Gallus gallus PRPF4B, Serine/threonine-protein kinase PRP4 homolog

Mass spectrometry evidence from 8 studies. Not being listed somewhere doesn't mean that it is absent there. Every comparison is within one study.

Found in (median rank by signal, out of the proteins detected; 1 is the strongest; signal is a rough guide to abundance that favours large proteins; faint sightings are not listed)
  bursa of Fabricius (Gallus gallus with Reticuloendotheliosis virus) [#1000 of 5600 (1 study)]
  DT40 cells [#1100 of 4100 (1 study)]
  midbrain [#1700 of 5800 (1 study)]
  chondrogenic micromass culture [#1900 of 5900 (1 study)]
  brain [#3100 of 6300 (1 study)]
  liver [#3400 of 5300 (1 study)]

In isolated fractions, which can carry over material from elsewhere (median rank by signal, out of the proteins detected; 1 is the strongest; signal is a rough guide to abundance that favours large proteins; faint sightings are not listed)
  DT40 cells, chromatin [#360 of 4200 (1 study)]

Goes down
  day 15 vs day 1 of chondrogenic culture [chondrogenic micromass cultures from chicken embryonic limb bud chondroprogenitor cells]: 2× (n=3)

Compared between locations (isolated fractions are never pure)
  migrasomes (collagen) vs cell body [Gallus gallus embryo cells]: 1.9× lower (n=3)
  migrasomes (trypsin) vs cell body [Gallus gallus embryo cells]: 1.8× lower (n=2)

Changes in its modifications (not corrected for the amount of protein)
  S132 phosphorylation (F1P4D7): diapause (cold storage at 16 °C for about a week) vs fresh [chicken embryos (blastoderm)]: 1.4× lower (n=3)
  S188 phosphorylation (F1P4D7): 4 h incubation at 37.8 °C vs diapause [chicken embryos (blastoderm)]: 2.3× higher (n=3)